Homo sapiens B4DLN1 Mitochondrial dicarboxylate carrier

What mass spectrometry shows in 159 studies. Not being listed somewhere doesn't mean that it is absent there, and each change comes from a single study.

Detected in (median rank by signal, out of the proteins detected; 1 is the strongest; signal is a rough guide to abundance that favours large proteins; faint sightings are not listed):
  SK-BR-3 cells  #180 of 3200 (1 study)
  NUGC-4 cells  #180 of 2300 (1 study)
  SEM cells  #390 of 8100 (1 study)
  HGEK-16 gingival keratinocytes (Homo sapiens with Aggregatibacter actinomycetemcomitans)  #300 of 3300 (1 study)
  HGEK-16 gingival keratinocytes (Homo sapiens with Aggregatibacter aphrophilus with Aggregatibacter actinomycetemcomitans)  #310 of 3300 (1 study)
  cultured cancer cells  #500 of 8300 (1 study)
  HGEK-16 gingival keratinocytes  #310 of 3100 (1 study)
  HGEK-16 gingival keratinocytes (Homo sapiens with Aggregatibacter aphrophilus)  #330 of 3300 (1 study)
  MD55A3 cells  #500 of 7700 (1 study)
  hepatocytes  #400 of 4500 (5 studies, 270 to 610)
  MKN45 cells  #320 of 2400 (1 study)
  HL-60 cells  #420 of 3800 (2 studies, 380 to 460)
  PLB-985 cells  #520 of 5900 (1 study)
  enteroids  #550 of 6300 (1 study)
  A375R cells  #540 of 5600 (1 study)
  IMR-32 cells  #410 of 3200 (1 study)
  SK-N-SH cells (Homo sapiens with Severe acute respiratory syndrome coronavirus 2)  #500 of 4600 (1 study)
  JeKo-1 cells  #550 of 5500 (1 study)
  CuFi-5 cells  #460 of 3700 (1 study)
  HMC3 cells  #690 of 8200 (1 study)
  hepatocyte spheroids  #470 of 3700 (1 study)
  MOLT-4 cells  #610 of 6100 (1 study)
  SKOV3-IP1 cells  #630 of 6300 (1 study)
  SKM-1 cells  #630 of 6000 (1 study)
  OCI-AML2 cells  #640 of 6100 (1 study)
  KG-1 cells  #640 of 6000 (1 study)
  OCI-AML5 cells  #640 of 5900 (1 study)
  LS1034 cells  #740 of 7900 (1 study)
  Mono-Mac-6 cells  #660 of 6000 (1 study)
  Kasumi-1 cells  #660 of 5900 (1 study)
  ovarian tumor  #740 of 7300 (1 study)
  Huh7 cells (Homo sapiens with Dengue virus)  #370 of 1800 (1 study)
  SK-N-BE(2) cells  #640 of 5600 (1 study)
  SK-N-BE(2) cells (Homo sapiens with Human alphaherpesvirus 3)  #660 of 5600 (1 study)
  intestinal epithelial cell monolayers  #660 of 5500 (1 study)
  PNT1A cells  #660 of 5300 (1 study)
  U251 cells  #680 of 5400 (1 study)
  Ewing sarcoma cells  #790 of 7300 (1 study)
  SET-2 cells  #730 of 5900 (1 study)
  OCI-AML3 cells  #740 of 6000 (1 study)
  RPMI 8226 cells  #380 of 1600 (1 study)
  A549 cells (Homo sapiens with Severe acute respiratory syndrome coronavirus 2)  #570 of 3600 (3 studies, 570 to 1100)
  colon mucosa  #540 of 3100 (2 studies, 380 to 700)
  iPSC-derived cardiac cells  #810 of 6800 (1 study)
  ME-1 cells  #750 of 5800 (1 study)
  HT-29 cells  #710 of 5200 (2 studies, 390 to 1000)
  Huh7 cells (Homo sapiens with Zika virus)  #420 of 1800 (1 study)
  Huh7 cells (Homo sapiens with Poliovirus)  #420 of 1800 (1 study)
  H1792 cells  #540 of 2900 (1 study)
  MM6 cells  #780 of 5900 (1 study)
  HUVEC-CS cells  #780 of 5900 (1 study)
  NB4 cells  #720 of 4900 (2 studies, 610 to 830)
  EOL-1 cells  #790 of 5900 (1 study)
  PL-21 cells  #790 of 5700 (1 study)
  ML-2 cells  #800 of 5800 (1 study)
  H292 cells  #450 of 1700 (1 study)
  OE33 cells  #820 of 5500 (1 study)
  endothelial cells  #350 of 1000 (1 study)
  intracellular in epithelial cells (Pseudomonas aeruginosa with Homo sapiens)  #750 of 4200 (1 study)
  epithelial cells  #620 of 2900 (1 study)
  SD-1 cells  #890 of 5700 (1 study)
  ERα-CALUX cells  #820 of 4700 (1 study)
  hepatic stellate cells  #960 of 6400 (1 study)
  HFE145 cells  #600 of 2400 (1 study)
  Ramos cells  #850 of 4700 (2 studies, 660 to 1000)
  acute myeloid leukemia cells  #820 of 4300 (1 study)
  hepatocyte-like cells  #720 of 3300 (1 study)
  HBEC3-KT cells  #860 of 4600 (1 study)
  colon organoids  #730 of 3300 (1 study)
  embryonic stem cells  #1100 of 7200 (3 studies, 670 to 4100)
  temporal artery  #840 of 4200 (1 study)
  ascending colon  #620 of 2300 (1 study)
  KG-1a cells  #1000 of 6000 (1 study)
  A375 cells  #1000 of 6000 (4 studies, 640 to 2600)
  KGN cells  #850 of 3800 (2 studies, 410 to 1300)
  MelJuso cells  #820 of 3400 (1 study)
  iPSC-derived neurons  #1100 of 6300 (2 studies, 540 to 1700)
  A549-hACE2 cells  #1200 of 6700 (1 study)
  liver sinusoidal endothelial cells  #1200 of 6800 (1 study)
  occipital artery  #930 of 4200 (1 study)
  A549-hACE2 cells (Homo sapiens with Severe acute respiratory syndrome coronavirus 2)  #1200 of 6700 (1 study)
  UT-7 cells  #1100 of 5900 (1 study)
  HEL92.1.7 cells  #1100 of 5800 (1 study)
  Huh7 cells (Homo sapiens with Severe acute respiratory syndrome coronavirus 2)  #970 of 4200 (1 study)
  U-87 MG cells  #1300 of 7400 (1 study)
  IMR-90 cells  #1300 of 7500 (1 study)
  JJN-3 cells  #1400 of 8400 (1 study)
  keratinocytes  #940 of 3700 (2 studies, 870 to 1000)
  SIG-M5 cells  #1200 of 5800 (1 study)
  GAMG cells  #1400 of 7400 (1 study)
  RS4;11 cells  #1200 of 5800 (1 study)
  NCI-H929 cells  #1500 of 8500 (1 study)
  iPSC-derived cardiomyocytes  #1300 of 6200 (3 studies, 350 to 2000)
  proximal colon  #650 of 1600 (1 study)
  1411H cells  #760 of 2100 (1 study)
  esophageal epithelium  #840 of 2500 (1 study)
  stem cell-derived cerebral organoids  #1300 of 5600 (1 study)
  MM.1S cells  #1300 of 5900 (3 studies, 450 to 2700)
  trophectoderm stem cells  #950 of 3000 (1 study)
  NCI-H1568 cells  #1500 of 7200 (1 study)
  distal colon  #690 of 1600 (1 study)
  NCI-H292 cells  #790 of 2000 (1 study)
  OMM2.3 cells  #1000 of 3300 (1 study)
  UPMD2 cells  #1000 of 3200 (1 study)
  imBMEP-A cells  #1100 of 3500 (1 study)
  UPMM3 cells  #1000 of 3200 (1 study)
  ChiPS4 cells  #1100 of 3900 (1 study)
  hepatic progenitor cells  #1100 of 3400 (1 study)
  kidney cortex  #1000 of 3100 (1 study)
  cancer cell lines  #1600 of 7300 (1 study)
  K029A cells  #1600 of 6600 (1 study)
  iPSC-derived dopaminergic neurons  #1800 of 8800 (1 study)
  LNCaP-abl cells  #870 of 1900 (1 study)
  GSC456 glioblastoma stem cells  #1700 of 7000 (1 study)
  iPSC-derived retinal pigment epithelium  #1800 of 7600 (1 study)
  KCNR cells  #1900 of 8700 (1 study)
  Mast97 cells  #2000 of 8700 (1 study)
  cortical neurons  #980 of 2200 (1 study)
  RKO cells  #1800 of 7200 (2 studies, 810 to 2800)
  MAST109 cells  #2000 of 8700 (1 study)
  terminal ileum  #830 of 1500 (1 study)
  naive T cells  #1600 of 5400 (1 study)
  HepaRG cells  #1000 of 2200 (1 study)
  UPMM2 cells  #1200 of 3000 (1 study)
  pancreatic tumor  #1900 of 7600 (1 study)
  kidney  #1100 of 2600 (2 studies, 540 to 1700)
  embryoid bodies  #2000 of 7200 (1 study)
  pancreas  #1200 of 2600 (2 studies, 1100 to 1200)
  skeletal muscle  #1300 of 3200 (3 studies, 1000 to 1800)
  gingival fibroblasts (Homo sapiens with Human alphaherpesvirus 1)  #1700 of 5200 (1 study)
  RC-K8 cells  #2100 of 7800 (1 study)
  92-1 cells  #1400 of 2900 (1 study)
  OCI-Ly1 cells  #2200 of 7900 (1 study)
  memory T cells  #1900 of 5500 (1 study)
  induced pluripotent stem cells  #2200 of 7200 (7 studies, 960 to 4300)
  iPSC-derived myoblasts  #2100 of 5700 (1 study)
  breast  #2400 of 7300 (1 study)
  cortical organoids  #2200 of 6100 (1 study)
  coronary artery smooth muscle cells  #1800 of 3600 (2 studies)
  brain  #2200 of 5100 (1 study)
  premotor cortex  #1900 of 3700 (1 study)
  peripheral blood mononuclear cells  #2500 of 6300 (2 studies, 1900 to 3100)
  skin mast cells  #1700 of 2900 (1 study)
  tonsil  #2300 of 5000 (1 study)
  N/TERT keratinocytes  #2200 of 4700 (1 study)
  TIG-3 cells  #2700 of 6700 (1 study)
  skin  #1900 of 3400 (2 studies, 1900 to 2000)
  BEAS-2B cells  #1700 of 2600 (1 study)
  foreskin fibroblasts  #2900 of 7200 (1 study)
  LM2 cells  #2900 of 7100 (1 study)
  iPSC-derived astrocytes (Homo sapiens with JC polyomavirus)  #3000 of 7600 (1 study)
  dermal lymphatic endothelial cells  #2400 of 4600 (1 study)
  bronchoalveolar lavage fluid  #2500 of 4600 (1 study)
  adipose tissue mast cells  #2000 of 3000 (1 study)
  PSN1 cells  #3600 of 8900 (1 study)
  neutrophils  #2700 of 5000 (1 study)
  white matter  #3900 of 6900 (1 study)

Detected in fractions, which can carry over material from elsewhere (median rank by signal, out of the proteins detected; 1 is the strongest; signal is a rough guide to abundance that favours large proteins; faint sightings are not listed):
  Jurkat cells, SMA-resistant membranes  #55 of 1500 (1 study)
  HAP1 cells, mitochondria  #84 of 2700 (1 study)
  HEK293T cells, mitoribosomes  #47 of 580 (1 study)
  U2OS cells, mitochondrial membranes  #140 of 3600 (1 study)
  U2OS cells, mitochondria-enriched membranes  #150 of 3900 (1 study)
  HEK293T cells, mitochondria  #130 of 2900 (1 study)
  HEK293 cells, nucleoplasm  #220 of 3400 (1 study)
  HL-60 cells, SMA-resistant membranes  #150 of 1400 (1 study)
  K562 cells, SMA-resistant membranes  #120 of 710 (1 study)
  Huh7 cells, polysomes  #170 of 1100 (1 study)
  liver, low-speed pellet  #340 of 3600 (1 study)
  HEK293 cells, exported nanoparticle-condensate complexes  #300 of 2500 (1 study)
  kidney tubulointerstitium, cellular fraction  #270 of 2000 (1 study)
  HEK293T cells, lysosomes  #320 of 2700 (1 study)
  HEK293F cells, microsomes  #370 of 3500 (1 study)
  induced pluripotent stem cells, mitochondria-enriched membranes  #360 of 3300 (1 study)
  trophectoderm stem cells, nanovesicles  #340 of 2100 (1 study)
  liver, microsomes  #490 of 3800 (1 study)
  16HBE14o- cells, microvesicles  #540 of 3800 (1 study)
  IMR-90 cells, insoluble fraction  #750 of 7300 (1 study)
  umbilical vein endothelial cells, mitochondria (Homo sapiens with Acinetobacter baumannii)  #450 of 2600 (1 study)
  umbilical vein endothelial cells, mitochondria  #560 of 2900 (1 study)
  SHEP21N cells, membranes  #640 of 3200 (1 study)
  pancreatic cancer cell lines, nucleus  #630 of 2800 (1 study)
  MDA-MB-231 cells, nucleus  #840 of 4600 (1 study)
  fibroblasts, mitochondria  #620 of 2300 (1 study)
  IMR-90 cells, soluble fraction  #1100 of 7100 (1 study)

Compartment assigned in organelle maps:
  mitochondrion  HEK293 cells, iNeurons

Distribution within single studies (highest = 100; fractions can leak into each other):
  hepatocytes 100, Kupffer cells 18, hepatic stellate cells 9, liver sinusoidal endothelial cells 5
  HT-29 cells 100, RKO cells 36, induced pluripotent stem cells 30
  HL-60 cells 100, PLB-985 cells 71, THP-1 cells 64, NB4 cells 62, down to U-937 cells 20
  fractions of trophectoderm stem cells: nanovesicles 100, whole 24

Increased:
  10-week cortical organoids differentiated from human induced pluripotent stem cells vs human induced pluripotent stem cells (UCLiOO017-A-1 line); cortical organoids (BrainPhys medium) vs undifferentiated iPSCs: 1.7× (n=3)
  human IMR-32 neuroblastoma cells stably transduced with shRNA lentivirus; PHLDA1 silencing vs control shRNA: 1.6× (n=5)
  human KOLF2.1J iPSCs differentiated into neurons in culture; day 3 of neuronal differentiation vs undifferentiated iPSCs: 4.2× (n=5)
  human KOLF2.1J iPSCs differentiated into neurons in culture; day 7 of neuronal differentiation vs undifferentiated iPSCs: 7.2× (n=5)
  human KOLF2.1J iPSCs differentiated into neurons in culture; day 10 of neuronal differentiation vs undifferentiated iPSCs: 4.8× (n=5)
  human KOLF2.1J iPSCs differentiated into neurons in culture; day 14 of neuronal differentiation vs undifferentiated iPSCs: 3.9× (n=5); this study has 2 more such comparisons
  human NGN3-inducible iPSC-derived neurons (NGN3m line) differentiated in culture; day 5 vs day 3 of doxycycline-induced NGN3 differentiation: 1.9× (n=3)
  human Ff-I01 iPSCs differentiated into hepatocyte-like cells in 2D culture; day 7 of differentiation vs day 0 iPSCs: 1.3× (n=3)
  human Ff-I01 iPSCs differentiated into hepatocyte-like cells in 2D culture; day 13 of differentiation vs day 0 iPSCs: 1.4× (n=3)
  human Ff-I01 iPSCs differentiated into hepatocyte-like cells in 2D culture; day 17 of differentiation vs day 0 iPSCs: 2.7× (n=2)
  human Ff-I01 iPSCs differentiated into hepatocyte-like cells in 2D culture; day 21 of differentiation vs day 0 iPSCs: 1.7× (n=3)
  human OE33 oesophageal adenocarcinoma cells; radioresistant OE33R vs parental radiosensitive OE33P: 1.6× (n=4)

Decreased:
  ascending colon biopsies from pediatric patients; Crohn's disease affected area vs control: 1.5× (n=32)
  human cerebral organoids derived from stem cells; day 25 vs day 0 of differentiation: 1.3× (n=4)
  human cerebral organoids derived from stem cells; day 43 vs day 0 of differentiation: 1.4× (n=4)
  human cerebral organoids derived from stem cells; day 70 vs day 0 of differentiation: 1.7× (n=4)
  human cerebral organoids derived from stem cells; day 120 vs day 0 of differentiation: 1.8× (n=4)
  human HEK293T cells; chronic heat stress 39 °C for 1 day vs 37 °C, wild type: 1.6× (n=3)
  human HEK293T cells; chronic heat stress 39 °C for 4 days vs 37 °C, Hsp90α knockout: 2× (n=3)
  human HEK293T cells; chronic heat stress 39 °C for 4 days vs 37 °C, Hsp90β knockout: 1.8× (n=3)
  hepatic progenitor cells (day 9 of differentiation) derived from human embryonic stem cells; HNF4A DNA-binding domain deletion vs wild type, at day 9: 1.8× (n=4)
  hepatic progenitor cells (day 9 of differentiation) derived from human embryonic stem cells; HNF4A SUMO consensus motif mutant (K365R, D367A) vs wild type, at day 9: 1.5× (n=4)
  immature hepatocytes (day 16 of differentiation) derived from human embryonic stem cells; HNF4A DNA-binding domain deletion vs wild type, at day 16: 2.1× (n=4)
  human HepG2 cells; simvastatin (25 µM, 48 h) vs vehicle control: 3.5× (n=3, technical repeats)
  polysomes isolated from human Huh7 cells; poliovirus (4 h) vs mock: 1.6× (n=3)
  human NGN3-inducible iPSC-derived neurons (NGN3m line) differentiated in culture; day 1 vs day 0 of doxycycline-induced NGN3 differentiation: 1.8× (n=3)
  adjacent non-tumour kidney tissue from patients with chromophobe renal cell carcinoma; chromophobe renal cell carcinoma tumour vs adjacent healthy kidney tissue: 6× (n=10)
  human PSN1 pancreatic cancer cells; JNJ-64619178 plus indisulam (96 h) vs DMSO: 1.5× (n=8)

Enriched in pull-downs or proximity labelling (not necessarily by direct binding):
  anti-HA pull-downs from human A549 cells constitutively expressing HA-tagged proteins; HA-ATL3 pull-down vs HA tag alone, mock-infected: 3.1× (n=4)
  anti-HA pull-downs from human A549 cells constitutively expressing HA-tagged proteins; HA-calnexin pull-down vs HA tag alone, mock-infected: 4.5× (n=4)
  anti-GFP pull-downs from human ERCC1-deficient cells expressing GFP constructs; GFP-ERCC1 R156W pull-down vs GFP alone, untreated: 6.8× (n=4)
  anti-GFP pull-downs from human ERCC1-deficient cells expressing GFP constructs; GFP-ERCC1 R156W pull-down vs GFP alone, after UV: 7.1× (n=4)
  anti-FLAG pull-downs from human HEK293 cells stably expressing FLAG-HA-tagged proteins; KAT6A wild-type pull-down vs GFP alone: 2.2× (n=2)
  anti-FLAG pull-downs from human HEK293 cells stably expressing FLAG-HA-tagged proteins; KAT6A WH1 KQ-AA mutant pull-down vs GFP alone: 2× (n=3)
  anti-ADAR1 pull-downs from human Flp-In T-REx 293 cells vs anti-IgG pull-downs from human Flp-In T-REx 293 cells; anti-ADAR1 IP vs IgG IP: quantified only in ADAR1 IP (n=6)
  streptavidin pull-downs from human HEK293T cells transiently expressing BirA* fusion proteins; BirA*-LSD1 pull-down vs BirA*-NLS: 2.7× (n=3)
  streptavidin pull-downs from human HEK293T cells transiently expressing BirA* fusion proteins; HDAC1-BirA* pull-down vs BirA*-NLS: 2.9× (n=3)
  streptavidin pull-downs from human HEK293T cells transiently expressing BirA* fusion proteins; BirA*-CoREST1 pull-down vs BirA*-NLS: 2.4× (n=3)
  streptavidin pull-downs from human HEK293T cells transiently expressing BirA* fusion proteins; BirA*-PHF21A pull-down vs BirA*-NLS: 4× (n=3)
  anti-FLAG pull-downs from mitochondria of human HEK293T Flp-In T-REx cells; GTPBP5::FLAG pull-down vs control HEK293T FLAG pull-down: 16× (n=2)
  anti-HA pull-downs from human SH-SY5Y cells stably expressing HA-FLAG-tagged proteins; HA-FLAG-CCNF pull-down vs HA-FLAG-TBC1D7 pull-down: 11× (n=3)

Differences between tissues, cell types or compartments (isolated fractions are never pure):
  Homo sapiens; hepatic stellate cells vs hepatocytes: 9.9× lower (n=3)
  Homo sapiens; HT-29 cells vs iPSCs: 3.1× higher (n=3)
  Homo sapiens iPSC-derived cortical neurons; neurites vs somata, wild-type ZNF804A: 1.6× lower (n=5)
  Homo sapiens; liver sinusoidal endothelial cells vs hepatocytes: 19× lower (n=3)